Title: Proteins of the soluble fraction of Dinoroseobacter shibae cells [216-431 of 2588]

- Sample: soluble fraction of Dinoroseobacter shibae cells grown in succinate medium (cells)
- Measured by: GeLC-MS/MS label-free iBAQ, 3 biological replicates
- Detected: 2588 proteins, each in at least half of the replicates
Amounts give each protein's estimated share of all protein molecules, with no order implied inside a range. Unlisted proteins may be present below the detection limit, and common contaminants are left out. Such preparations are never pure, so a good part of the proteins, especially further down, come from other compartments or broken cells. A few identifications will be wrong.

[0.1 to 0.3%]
- glutamate synthase, small subunit[Dinoroseobacter shibae DFL-12 DSM 16493] (Dshi_0001)
- amidase[Dinoroseobacter shibae DFL-12 DSM 16493] (Dshi_0061)
- sirohydrochlorin cobaltochelatase[Dinoroseobacter shibae DFL-12 DSM 16493] (Dshi_0171)
- pyruvate kinase[Dinoroseobacter shibae DFL-12 DSM 16493] (Dshi_0228)
- protein of unknown function DUF1013[Dinoroseobacter shibae DFL-12 DSM 16493] (Dshi_0255)
- ATPases involved in chromosome partitioning-like[Dinoroseobacter shibae DFL-12 DSM 16493] (Dshi_0337)
- oxygen-independent coproporphyrinogen III[Dinoroseobacter shibae DFL-12 DSM 16493] (Dshi_0541)
- carboxyl transferase[Dinoroseobacter shibae DFL-12 DSM 16493] (Dshi_0718)
- protein of unknown function DUF344[Dinoroseobacter shibae DFL-12 DSM 16493] (Dshi_0751)
- UBA/THIF-type NAD/FAD binding protein[Dinoroseobacter shibae DFL-12 DSM 16493] (Dshi_0910)
- glucosamine--fructose-6-phosphate[Dinoroseobacter shibae DFL-12 DSM 16493] (Dshi_1293)
- NADH-quinone oxidoreductase[Dinoroseobacter shibae DFL-12 DSM 16493] (Dshi_1320)
- short-chain dehydrogenase/reductase SDR[Dinoroseobacter shibae DFL-12 DSM 16493] (Dshi_1339)
- NMT1/THI5 like domain protein[Dinoroseobacter shibae DFL-12 DSM 16493] (Dshi_1374)
- Histidine phosphotransferase ChpT C-terminal domain-containing protein (Dshi_1470)
- nitrogen assimilation regulator receiver[Dinoroseobacter shibae DFL-12 DSM 16493] (Dshi_1574)
- ATP-dependent transporter[Dinoroseobacter shibae DFL-12 DSM 16493] (Dshi_1627)
- ATP-dependent protease La[Dinoroseobacter shibae DFL-12 DSM 16493] (Dshi_1777)
- seryl-tRNA synthetase[Dinoroseobacter shibae DFL-12 DSM 16493] (Dshi_1863)
- Alpha/beta hydrolase (Dshi_1952)
- amidophosphoribosyltransferase precursor[Dinoroseobacter shibae DFL-12 DSM 16493] (Dshi_2132)
- oligoendopeptidase[Dinoroseobacter shibae DFL-12 DSM 16493] (Dshi_2603)
- putative aliphatic amidase expression-regulating[Dinoroseobacter shibae DFL-12 DSM 16493] (Dshi_2695)
- Scaffold protein Nfu/NifU N-terminal domain-containing protein (Dshi_2839)
- flagellin[Dinoroseobacter shibae DFL-12 DSM 16493] (Dshi_3361)
- enoyl-CoA hydratase/isomerase[Dinoroseobacter shibae DFL-12 DSM 16493] (Dshi_3370)
- thiol:disulfide interchange protein DsbA[Dinoroseobacter shibae DFL-12 DSM 16493] (Dshi_3405)
- amidase[Dinoroseobacter shibae DFL-12 DSM 16493] (Dshi_3419)
- transcription termination factor Rho[Dinoroseobacter shibae DFL-12 DSM 16493] (Dshi_3453)
- Phytanoyl-CoA dioxygenase (Dshi_3684)
- extracellular solute-binding protein family 5[Dinoroseobacter shibae DFL-12 DSM 16493] (Dshi_3792)
- glucose-1-phosphate thymidylyltransferase[Dinoroseobacter shibae DFL-12 DSM 16493] (Dshi_4118)
- mannose-1-phosphate[Dinoroseobacter shibae DFL-12 DSM 16493] (Dshi_4146)
- ATP-dependent protease ATPase subunit HslU (hslU) [A8LPA9]
- Leucine--tRNA ligase (leuS) [A8LJY0]
- UDP-N-acetylmuramate--L-alanine ligase (murC) [A8LS63]
- Phosphoribosylformylglycinamidine cyclo-ligase (purM) [A8LNB8]
- Large ribosomal subunit protein bL19 (rplS) [A8LMB3]
- DNA-directed RNA polymerase subunit beta (rpoB) [A8LM40]
- Small ribosomal subunit protein uS11 (rpsK) [A8LM80]
- Small ribosomal subunit protein uS15 (rpsO) [A8LKE4]
- Small ribosomal subunit protein bS18 (rpsR) [A8LQQ6]
- Triosephosphate isomerase (tpiA) [A8LPW1]

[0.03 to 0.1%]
- Alanine--tRNA ligase (alaS) [A8LL20]
- Acetylglutamate kinase (argB) [A8LM96]
- Aspartate--tRNA(Asp/Asn) ligase (aspS) [A8LI32]
- ATP synthase gamma chain (atpG) [A8LJR5]
- ATP synthase subunit delta (atpH) [A8LJR7]
- Light-independent protochlorophyllide reductase iron-sulfur ATP-binding protein (bchL) [A8LQ30]
- Light-independent protochlorophyllide reductase subunit N (bchN) [A8LQ27]
- Cysteine--tRNA ligase (cysS) [A8LLR2]
- Succinyl-diaminopimelate desuccinylase (dapE) [A8LJT5]
- thioredoxin domain protein[Dinoroseobacter shibae DFL-12 DSM 16493] (Dshi_0035)
- DUF3576 domain-containing protein (Dshi_0044)
- gamma-glutamyltransferase[Dinoroseobacter shibae DFL-12 DSM 16493] (Dshi_0071)
- alcohol dehydrogenase class[Dinoroseobacter shibae DFL-12 DSM 16493] (Dshi_0103)
- pyridine nucleotide-disulphide oxidoreductase[Dinoroseobacter shibae DFL-12 DSM 16493] (Dshi_0114)
- endoribonuclease L-PSP[Dinoroseobacter shibae DFL-12 DSM 16493] (Dshi_0137)
- precorrin-2 C20-methyltransferase[Dinoroseobacter shibae DFL-12 DSM 16493] (Dshi_0174)
- protein of unknown function DUF88[Dinoroseobacter shibae DFL-12 DSM 16493] (Dshi_0191)
- acyl-CoA dehydrogenase[Dinoroseobacter shibae DFL-12 DSM 16493] (Dshi_0204)
- two component transcriptional regulator[Dinoroseobacter shibae DFL-12 DSM 16493] (Dshi_0212)
- 3-hydroxybutyryl-CoA dehydrogenase[Dinoroseobacter shibae DFL-12 DSM 16493] (Dshi_0214)
- putative ATP--cobalamin adenosyltransferase[Dinoroseobacter shibae DFL-12 DSM 16493] (Dshi_0218)
- phenylalanyl-tRNA synthetase, beta subunit[Dinoroseobacter shibae DFL-12 DSM 16493] (Dshi_0237)
- 50S ribosomal protein L7/L12[Dinoroseobacter shibae DFL-12 DSM 16493] (Dshi_0266)
- adenylate kinase[Dinoroseobacter shibae DFL-12 DSM 16493] (Dshi_0306)
- ABC-type cobalamin/Fe3+-siderophores transport[Dinoroseobacter shibae DFL-12 DSM 16493] (Dshi_0561)
- 2-dehydro-3-deoxyphosphooctonate aldolase[Dinoroseobacter shibae DFL-12 DSM 16493] (Dshi_0583)
- chaperone protein clpB[Dinoroseobacter shibae DFL-12 DSM 16493] (Dshi_0617)
- TRAP-type uncharacterized transport system (Dshi_0645)
- phosphoribosylaminoimidazole carboxylase[Dinoroseobacter shibae DFL-12 DSM 16493] (Dshi_0681)
- carbamoyl-phosphate synthase L chain[Dinoroseobacter shibae DFL-12 DSM 16493] (Dshi_0723)
- thymidylate synthase[Dinoroseobacter shibae DFL-12 DSM 16493] (Dshi_0768)
- nicotinate-nucleotide--[Dinoroseobacter shibae DFL-12 DSM 16493] (Dshi_0788)
- TRAP dicarboxylate transporter- DctP subunit[Dinoroseobacter shibae DFL-12 DSM 16493] (Dshi_0803)
- sulfoacetaldehyde acetyltransferase[Dinoroseobacter shibae DFL-12 DSM 16493] (Dshi_0805)
- uracil phosphoribosyltransferase[Dinoroseobacter shibae DFL-12 DSM 16493] (Dshi_0831)
- dihydroorotate oxidase[Dinoroseobacter shibae DFL-12 DSM 16493] (Dshi_0847)
- extracellular ligand-binding receptor[Dinoroseobacter shibae DFL-12 DSM 16493] (Dshi_0862)
- VWFA domain-containing protein (Dshi_0900)
- tryptophan synthase, alpha subunit[Dinoroseobacter shibae DFL-12 DSM 16493] (Dshi_0952)
- extracellular solute-binding protein family 1[Dinoroseobacter shibae DFL-12 DSM 16493] (Dshi_0974)
- 3-oxoadipate enol-lactonase[Dinoroseobacter shibae DFL-12 DSM 16493] (Dshi_1007)
- enoyl-(acyl-carrier-protein) reductase[Dinoroseobacter shibae DFL-12 DSM 16493] (Dshi_1008)
- alcohol dehydrogenase zinc-binding domain[Dinoroseobacter shibae DFL-12 DSM 16493] (Dshi_1078)
- phosphoribosylformylglycinamidine synthase I[Dinoroseobacter shibae DFL-12 DSM 16493] (Dshi_1079)
- two component[Dinoroseobacter shibae DFL-12 DSM 16493] (Dshi_1081)
- peptide methionine sulfoxide reductase[Dinoroseobacter shibae DFL-12 DSM 16493] (Dshi_1099)
- peptidase U62 modulator of DNA gyrase[Dinoroseobacter shibae DFL-12 DSM 16493] (Dshi_1139)
- threonine synthase[Dinoroseobacter shibae DFL-12 DSM 16493] (Dshi_1146)
- ferredoxin--NADP(+) reductase[Dinoroseobacter shibae DFL-12 DSM 16493] (Dshi_1150)
- Oxidoreductase (Dshi_1151)
- pyrrolo-quinoline quinone[Dinoroseobacter shibae DFL-12 DSM 16493] (Dshi_1165)
- aminotransferase class I and II[Dinoroseobacter shibae DFL-12 DSM 16493] (Dshi_1168)
- protein of unknown function DUF583[Dinoroseobacter shibae DFL-12 DSM 16493] (Dshi_1175)
- inositol-phosphate phosphatase[Dinoroseobacter shibae DFL-12 DSM 16493] (Dshi_1199)
- NAD(P) transhydrogenase, alpha subunit[Dinoroseobacter shibae DFL-12 DSM 16493] (Dshi_1233)
- NADH-quinone oxidoreductase, F subunit[Dinoroseobacter shibae DFL-12 DSM 16493] (Dshi_1316)
- peptide chain release factor 3[Dinoroseobacter shibae DFL-12 DSM 16493] (Dshi_1336)
- extracellular solute-binding protein family 1[Dinoroseobacter shibae DFL-12 DSM 16493] (Dshi_1353)
- FAD linked oxidase domain protein[Dinoroseobacter shibae DFL-12 DSM 16493] (Dshi_1380)
- permease protein of ABC transporter[Dinoroseobacter shibae DFL-12 DSM 16493] (Dshi_1384)
- putative sulfonate/nitrate transport system[Dinoroseobacter shibae DFL-12 DSM 16493] (Dshi_1453)
- uridylate kinase[Dinoroseobacter shibae DFL-12 DSM 16493] (Dshi_1493)
- acyl-[acyl-carrier-protein]--UDP-N-[Dinoroseobacter shibae DFL-12 DSM 16493] (Dshi_1502)
- delta-aminolevulinic acid dehydratase[Dinoroseobacter shibae DFL-12 DSM 16493] (Dshi_1563)
- nitrogen assimilation regulator receiver[Dinoroseobacter shibae DFL-12 DSM 16493] (Dshi_1572)
- monooxygenase[Dinoroseobacter shibae DFL-12 DSM 16493] (Dshi_1600)
- single stranded DNA-binding protein[Dinoroseobacter shibae DFL-12 DSM 16493] (Dshi_1606)
- 3-dehydroquinate synthase[Dinoroseobacter shibae DFL-12 DSM 16493] (Dshi_1608)
- Invasion associated locus B family protein (Dshi_1615)
- sufD[Dinoroseobacter shibae DFL-12 DSM 16493] (Dshi_1626)
- putative bacterial solute-binding protein 1[Dinoroseobacter shibae DFL-12 DSM 16493] (Dshi_1652)
- beta-glucosidase A[Dinoroseobacter shibae DFL-12 DSM 16493] (Dshi_1654)
- transcriptional regulator[Dinoroseobacter shibae DFL-12 DSM 16493] (Dshi_1660)
- putative monothiol glutaredoxin[Dinoroseobacter shibae DFL-12 DSM 16493] (Dshi_1710)
- indole-3-glycerol phosphate synthase[Dinoroseobacter shibae DFL-12 DSM 16493] (Dshi_1800)
- putative nitrogen regulation protein PII[Dinoroseobacter shibae DFL-12 DSM 16493] (Dshi_1838)
- putative clpA/clpB family protein[Dinoroseobacter shibae DFL-12 DSM 16493] (Dshi_1883)
- putative glutathione S-transferase family[Dinoroseobacter shibae DFL-12 DSM 16493] (Dshi_1932)
- NMT1/THI5 family protein[Dinoroseobacter shibae DFL-12 DSM 16493] (Dshi_1941)
- putative methyltransferase[Dinoroseobacter shibae DFL-12 DSM 16493] (Dshi_1944)
- putative short-chain dehydrogenase[Dinoroseobacter shibae DFL-12 DSM 16493] (Dshi_1954)
- putative phosphonates-binding periplasmic[Dinoroseobacter shibae DFL-12 DSM 16493] (Dshi_2009)
- histidinol dehydrogenase[Dinoroseobacter shibae DFL-12 DSM 16493] (Dshi_2034)
- aconitate hydratase 2[Dinoroseobacter shibae DFL-12 DSM 16493] (Dshi_2060)
- 5,10-methylenetetrahydrofolate reductase[Dinoroseobacter shibae DFL-12 DSM 16493] (Dshi_2080)
- translation elongation factor P[Dinoroseobacter shibae DFL-12 DSM 16493] (Dshi_2094)
- putative peptidyl-prolyl cis-trans isomerase[Dinoroseobacter shibae DFL-12 DSM 16493] (Dshi_2154)
- pyruvate dehydrogenase E1 component subunit[Dinoroseobacter shibae DFL-12 DSM 16493] (Dshi_2158)
- 2,3-cyclic-nucleotide 2-phosphodiesterase[Dinoroseobacter shibae DFL-12 DSM 16493] (Dshi_2189)
- Uncharacterized protein (Dshi_2216)
- poly-beta-hydroxybutyrate polymerase[Dinoroseobacter shibae DFL-12 DSM 16493] (Dshi_2233)
- RNA polymerase sigma factor[Dinoroseobacter shibae DFL-12 DSM 16493] (Dshi_2261)
- putative quinone oxidoreductase[Dinoroseobacter shibae DFL-12 DSM 16493] (Dshi_2319)
- replicative DNA helicase[Dinoroseobacter shibae DFL-12 DSM 16493] (Dshi_2373)
- carbamoyl-phosphate synthase[Dinoroseobacter shibae DFL-12 DSM 16493] (Dshi_2387)
- Peptidoglycan binding-like domain-containing protein (Dshi_2405)
- UDP-N-acetylmuramoyl-tripeptide--D-alanyl-D-[Dinoroseobacter shibae DFL-12 DSM 16493] (Dshi_2470)
- UDP-N-acetylmuramoylalanyl-D-glutamate--2,[Dinoroseobacter shibae DFL-12 DSM 16493] (Dshi_2471)
- pyruvate carboxylase[Dinoroseobacter shibae DFL-12 DSM 16493] (Dshi_2485)
- carbamoyl-phosphate synthase large chain[Dinoroseobacter shibae DFL-12 DSM 16493] (Dshi_2639)
- cytochrome-c peroxidase[Dinoroseobacter shibae DFL-12 DSM 16493] (Dshi_2655)
- Cytochrome c domain-containing protein (Dshi_2663)
- SsuA/THI5-like domain-containing protein (Dshi_2671)
- aminomethyltransferase, glycine cleavage system[Dinoroseobacter shibae DFL-12 DSM 16493] (Dshi_2682)
- putative pseudoazurin precursor[Dinoroseobacter shibae DFL-12 DSM 16493] (Dshi_2687)
- putative hydroxyacylglutathione hydrolase[Dinoroseobacter shibae DFL-12 DSM 16493] (Dshi_2691)
- protease do precursor[Dinoroseobacter shibae DFL-12 DSM 16493] (Dshi_2733)
- protein hflC[Dinoroseobacter shibae DFL-12 DSM 16493] (Dshi_2735)
- Uncharacterized isomerase (Dshi_2745)
- TRAP dicarboxylate transporter[Dinoroseobacter shibae DFL-12 DSM 16493] (Dshi_2752)
- Probable transcriptional regulatory protein Dshi_2762 (Dshi_2762) [A8LJ00]
- Excalibur calcium-binding domain-containing protein (Dshi_2784)
- Antifreeze protein (Dshi_2794)
- aldo/keto reductase[Dinoroseobacter shibae DFL-12 DSM 16493] (Dshi_2823)
- Leucine-binding protein domain-containing protein (Dshi_2832)
- tryptophanyl-tRNA synthetase[Dinoroseobacter shibae DFL-12 DSM 16493] (Dshi_2836)
- succinate dehydrogenas flavoprotein subunit[Dinoroseobacter shibae DFL-12 DSM 16493] (Dshi_2865)
- ATP-dependent Clp protease ATP-binding subunit[Dinoroseobacter shibae DFL-12 DSM 16493] (Dshi_2939)
- homospermidine synthase[Dinoroseobacter shibae DFL-12 DSM 16493] (Dshi_2947)
- putative basic membrane protein[Dinoroseobacter shibae DFL-12 DSM 16493] (Dshi_2964)
- peptidyl-dipeptidase[Dinoroseobacter shibae DFL-12 DSM 16493] (Dshi_2973)
- long-chain-fatty-acid--CoA ligase[Dinoroseobacter shibae DFL-12 DSM 16493] (Dshi_2999)
- ribulose-phosphate 3-epimerase[Dinoroseobacter shibae DFL-12 DSM 16493] (Dshi_3006)
- OmpA/MotB domain protein[Dinoroseobacter shibae DFL-12 DSM 16493] (Dshi_3025)
- 2-hydroxy-3-oxopropionate reductase[Dinoroseobacter shibae DFL-12 DSM 16493] (Dshi_3047)
- citrate lyase subunit beta[Dinoroseobacter shibae DFL-12 DSM 16493] (Dshi_3050)
- TPR domain protein[Dinoroseobacter shibae DFL-12 DSM 16493] (Dshi_3074)
- glutamate-cysteine ligase[Dinoroseobacter shibae DFL-12 DSM 16493] (Dshi_3097)
- TRAP transporter - DctP subunit[Dinoroseobacter shibae DFL-12 DSM 16493] (Dshi_3157)
- ubiquinol-cytochrome c reductase[Dinoroseobacter shibae DFL-12 DSM 16493] (Dshi_3278)
- phosphoserine phosphatase[Dinoroseobacter shibae DFL-12 DSM 16493] (Dshi_3316)
- transcriptional regulator[Dinoroseobacter shibae DFL-12 DSM 16493] (Dshi_3322)
- beta-ketothiolase[Dinoroseobacter shibae DFL-12 DSM 16493] (Dshi_3331)
- DNA gyrase subunit B[Dinoroseobacter shibae DFL-12 DSM 16493] (Dshi_3355)
- flagellar hook protein FlgE[Dinoroseobacter shibae DFL-12 DSM 16493] (Dshi_3379)
- tetratricopeptide[Dinoroseobacter shibae DFL-12 DSM 16493] (Dshi_3385)
- Mitochondrial inner membrane protein (Dshi_3417)
- glycerol kinase[Dinoroseobacter shibae DFL-12 DSM 16493] (Dshi_3420)
- DUF2853 domain-containing protein (Dshi_3425)
- bacteriachlorophyllide reductase iron protein[Dinoroseobacter shibae DFL-12 DSM 16493] (Dshi_3517)
- reaction center protein H chain[Dinoroseobacter shibae DFL-12 DSM 16493] (Dshi_3540)
- PpiC-type peptidyl-prolyl cis-trans isomerase[Dinoroseobacter shibae DFL-12 DSM 16493] (Dshi_3566)
- 3(2),5-bisphosphate nucleotidase[Dinoroseobacter shibae DFL-12 DSM 16493] (Dshi_3574)
- response regulator receiver domain protein[Dinoroseobacter shibae DFL-12 DSM 16493] (Dshi_3837)
- GDP-mannose 4,6-dehydratase[Dinoroseobacter shibae DFL-12 DSM 16493] (Dshi_4139)
- Formate--tetrahydrofolate ligase (fhs) [A8LIR1]
- Histidinol-phosphate aminotransferase (hisC) [A8LK96]
- Imidazole glycerol phosphate synthase subunit HisF (hisF) [A8LHX5]
- Histidine--tRNA ligase (hisS) [A8LKA5]
- Translation initiation factor IF-2 (infB) [A8LQ56]
- 4-hydroxy-3-methylbut-2-enyl diphosphate reductase (ispH) [A8LLC7]
- 3-isopropylmalate dehydratase small subunit (leuD) [A8LKI9]
- Pantothenate synthetase (panC) [A8LKA2]
- Pseudouridine-5'-phosphate glycosidase (psuG) [A8LQI0]
- Phosphoribosylaminoimidazole-succinocarboxamide synthase (purC) [A8LSK4]
- Orotate phosphoribosyltransferase (pyrE) [A8LRS7]
- Ribose-5-phosphate isomerase A (rpiA) [A8LIN0]
- Large ribosomal subunit protein uL6 (rplF) [A8LM72]
- Large ribosomal subunit protein uL10 (rplJ) [A8LLK4]
- Large ribosomal subunit protein uL18 (rplR) [A8LM73]
- Large ribosomal subunit protein bL20 (rplT) [A8LLH0]
- Large ribosomal subunit protein uL22 (rplV) [A8LM59]
- Large ribosomal subunit protein bL27 (rpmA) [A8LK04]
- DNA-directed RNA polymerase subunit beta' (rpoC) [A8LM41]
- Small ribosomal subunit protein uS12 (rpsL) [A8LM43]
- Small ribosomal subunit protein uS17 (rpsQ) [A8LM66]
- Small ribosomal subunit protein bS20 (rpsT) [A8LNL0]
- Protein translocase subunit SecA (secA) [A8LQ60]
- Tol-Pal system protein TolB (tolB) [A8LHQ6]
- Tryptophan synthase beta chain (trpB) [A8LSF9]
- Anthranilate phosphoribosyltransferase (trpD) [A8LMJ6]
- Tyrosine--tRNA ligase (tyrS) [A8LQM0]
- Ubiquinone/menaquinone biosynthesis C-methyltransferase UbiE (ubiE) [A8LNK7]